## Sh3bp5l, SH3 domain-binding protein 5-like, Mus musculus

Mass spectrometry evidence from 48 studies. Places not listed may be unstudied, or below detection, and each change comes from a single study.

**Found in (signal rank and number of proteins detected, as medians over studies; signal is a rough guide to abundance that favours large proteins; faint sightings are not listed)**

- peripheral nerve; rank 1400 of 2900 (1 study)
- reticulocytes; rank 1800 of 2700 (1 study)
- subcutaneous adipose tissue; rank 3400 of 8700 (1 study)
- visceral adipose tissue; rank 3600 of 8700 (1 study)
- mast cells; rank 3200 of 6600 (1 study)
- embryonic stem cells; rank 3500 of 7200 (3 studies, 1900 to 4300)
- brain; rank 4100 of 9400 (3 studies, 4100 to 6200)
- striatum; rank 3800 of 7700 (2 studies, 3200 to 4400)
- embryonic fibroblasts; rank 3900 of 7700 (1 study)
- pancreatic islets; rank 4100 of 8500 (2 studies, 3000 to 5200)
- lung; rank 3300 of 5000 (3 studies, 1900 to 4100)
- spinal cord stem cell cultures; rank 3300 of 4900 (1 study)
- dorsal root ganglion; rank 4600 of 8800 (2 studies, 4300 to 4900)
- cortical neurons; rank 4900 of 8600 (1 study)
- brown adipose tissue; rank 4800 of 7900 (1 study)
- retina; rank 4800 of 7700 (1 study)
- glomeruli; rank 5300 of 9700 (1 study)
- colon epithelial cells; rank 4500 of 6800 (1 study)
- spermatocytes; rank 4600 of 7000 (1 study)
- podocytes; rank 4800 of 7400 (1 study)
- thalamus; rank 5200 of 8800 (1 study)
- spermatogonia; rank 4800 of 7300 (1 study)
- Hepa 1-6 cells; rank 5000 of 7800 (1 study)
- IMG microglial cells; rank 5700 of 8300 (1 study)
- kidney; rank 7400 of 11000 (1 study)

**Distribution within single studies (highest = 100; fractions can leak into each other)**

- fractions of neural stem cells: cytosol 100, whole 50

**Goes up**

- 6 h of epiblast-like cell induction vs untreated [mouse embryonic stem cells (E14TG2a) differentiated towards epiblast-like cells]: 1.7-fold (n=4)
- 48 h of epiblast-like cell induction vs untreated [mouse embryonic stem cells (E14TG2a) differentiated towards epiblast-like cells]: 1.6-fold (n=4)
- liver-specific Lonp1 knockout vs wild type [liver of mice]: quantified only in Lonp1 knockout (n=3)
- 32 °C vs 37 °C, both in 350 mOsm/l medium [quiescent primary lung fibroblasts from mice, grown to confluence in culture]: 1.4-fold (n=2)

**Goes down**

- Compound 27 Elovl1 inhibitor (5 days) vs vehicle [cytoplasmic fraction of bone marrow cells from INR leukemic mice co-cultured with bone marrow endothelial cells]: 1.5-fold (n=3)
- Compound 27 Elovl1 inhibitor (7 days) vs vehicle [membrane fraction of bone marrow cells from INR leukemic mice co-cultured with bone marrow endothelial cells]: 4-fold (n=3)
- FOXK1 overexpression vs empty vector, both activated with CD3/CD28 for 48 h [primary CD4+ T cells from mice transduced with a Foxk1 vector vs primary CD4+ T cells from mice transduced with an empty vector]: 2.4-fold (n=4)
- 4 weeks vs 1 week of age [kidney of C57BL/6J mice]: 1.7-fold (n=10)
- 24 h 2D culture of primary hepatocytes vs whole liver [primary hepatocytes isolated from liver of adult male C57BL/6NTac mice and 2D-cultured vs liver of adult male C57BL/6NTac mice]: quantified only in Liver (n=8)
- Pkp2 conditional knockout vs control [right ventricle of mice]: 1.4-fold (n=5)

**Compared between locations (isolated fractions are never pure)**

- podocytes vs endothelial cells [Mus musculus]: quantified only in podocyte (n=5)

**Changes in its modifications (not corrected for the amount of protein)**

- S30 phosphorylation (Q99LH9): BCNU and auranofin (2 h) vs untreated, both without insulin [3T3-L1 adipocytes differentiated in culture from fibroblasts]: 1.9-fold higher (n=4)
- S30 phosphorylation (Q99LH9): insulin (100 nM, 10 min) vs no insulin, in control cells [mouse 3T3-L1 adipocytes differentiated in culture]: 2.5-fold higher (n=6)
- S30 phosphorylation (Q99LH9): insulin (100 nM, 10 min) vs no insulin, in dexamethasone-treated cells [mouse 3T3-L1 adipocytes differentiated in culture]: 2.4-fold higher (n=4)
- S30 phosphorylation (Q99LH9): insulin (100 nM, 10 min) vs no insulin, in MPQ-treated cells [mouse 3T3-L1 adipocytes differentiated in culture]: 3.3-fold higher (n=4)
- S30 phosphorylation (Q99LH9): insulin (100 nM, 10 min) vs no insulin, in antimycin A-treated cells [mouse 3T3-L1 adipocytes differentiated in culture]: 1.9-fold higher (n=4)
- S30 phosphorylation (Q99LH9): chronic insulin vs untreated, both insulin-stimulated [mouse 3T3-L1 adipocytes differentiated in culture]: 1.8-fold lower (n=4)
- S30 phosphorylation (Q99LH9): ruxolitinib and EPO vs EPO alone, wild-type JAK2 [mouse Ba/F3 pro-B cells expressing JAK2]: 1.7-fold lower (n=4)
- S30 phosphorylation (Q99LH9): quizartinib (24 h) vs untreated [mouse Ba/F3 cells expressing FLT3-ITD with the insertion in the tyrosine kinase domain]: 1.9-fold lower (n=4)
- S30 phosphorylation (Q99LH9): 72 h of epiblast-like cell induction vs untreated [mouse embryonic stem cells (E14TG2a) differentiated towards epiblast-like cells]: 2.5-fold higher (n=4)
- S342 phosphorylation (Q99LH9): JAK2 V617F vs wild-type JAK2, both untreated [mouse Ba/F3 pro-B cells expressing JAK2]: 2.4-fold lower (n=4)
- S342 phosphorylation (Q99LH9): K3 tauopathy model vs wild type, both vehicle-treated [left brain hemisphere (without cerebellum) of male mice]: 1.4-fold higher (n=4)
- S342 phosphorylation (Q99LH9): 4OHT induction of cRAF-ErT2 (2 h) vs non-induced, both with DMSO [Erk1-knockout, Erk2-null mouse embryonic stem cells expressing analogue-sensitive Erk2 Q103A and inducible cRAF-ErT2]: 2-fold lower (n=3)
- S342 phosphorylation (Q99LH9): pilocarpine-induced status epilepticus vs mock treatment, both 24 h after, diazepam given to both [hippocampus of adult male C57BL/6N mice]: 1.5-fold lower (n=4)
- S342 phosphorylation (Q99LH9): low dose SKF vs vehicle [striatum of mice]: quantified only in vehicle (n=4)
- S361 phosphorylation (Q99LH9): chronic insulin vs untreated, both insulin-stimulated [mouse 3T3-L1 adipocytes differentiated in culture]: 1.9-fold higher (n=4)
- S361 phosphorylation (Q99LH9): TrkC D240A;D242A knock-in vs wild type [cortex of 4-6 week-old mice]: 1.4-fold lower (n=4)
- S377 phosphorylation (Q99LH9): JAK2 V617F vs wild-type JAK2, both untreated [mouse Ba/F3 pro-B cells expressing JAK2]: 1.8-fold higher (n=4)
- S377 phosphorylation (Q99LH9): EPO vs untreated, wild-type JAK2 [mouse Ba/F3 pro-B cells expressing JAK2]: 3-fold higher (n=4)
- S377 phosphorylation (Q99LH9): long-acting glucagon analogue vs vehicle, chow diet [liver of mice]: 2-fold lower (n=4)
- S49 phosphorylation (Q99LH9): chronic insulin vs untreated, both insulin-stimulated [mouse 3T3-L1 adipocytes differentiated in culture]: 3-fold higher (n=4)
- S49 phosphorylation (Q99LH9): Ybx1 shRNA knockdown vs non-targeting shRNA [mouse Ba/F3 pro-B cells expressing JAK2 V617F]: quantified only in Ybx1 knockdown (n=4)
- S49 phosphorylation (Q99LH9): 32 °C vs 37 °C, both in 350 mOsm/l medium [quiescent primary lung fibroblasts from mice, grown to confluence in culture]: 1.6-fold higher (n=2)
- T13 phosphorylation (Q99LH9): 32 °C vs 37 °C, both in 350 mOsm/l medium [quiescent primary lung fibroblasts from mice, grown to confluence in culture]: 1.8-fold higher (n=2)
- T339 phosphorylation (Q99LH9): pilocarpine-induced status epilepticus vs mock treatment, both 24 h after, diazepam given to both [hippocampus of adult male C57BL/6N mice]: 1.4-fold lower (n=4)